== Danio rerio ndufa9 NADH:ubiquinone oxidoreductase subunit A9a ==

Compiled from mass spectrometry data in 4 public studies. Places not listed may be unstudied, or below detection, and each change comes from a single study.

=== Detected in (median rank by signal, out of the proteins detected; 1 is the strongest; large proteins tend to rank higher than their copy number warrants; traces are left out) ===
- larva | rank 490 of 3700 (2 studies, 450 to 540)
- liver | rank 730 of 5200 (1 study)
- embryo | rank 1400 of 7700 (1 study)